# MXAN_2444, Flagellar hook-length control protein-like C-terminal domain-containing protein in Myxococcus xanthus

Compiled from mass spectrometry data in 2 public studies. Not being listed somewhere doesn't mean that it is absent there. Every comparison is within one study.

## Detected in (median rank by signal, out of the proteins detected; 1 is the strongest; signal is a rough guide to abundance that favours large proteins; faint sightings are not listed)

cultured cells	rank 1900 of 4500 (2 studies, 1700 to 2000)

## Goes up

ddiA deletion vs wild type — exponentially growing suspension cultures of Myxococcus xanthus DK1622 in CTT medium — 2.3× (n=4)
ddiA deletion vs wild type, both treated with mitomycin C for 5 h — exponentially growing suspension cultures of Myxococcus xanthus DK1622 in CTT medium — 2× (n=4)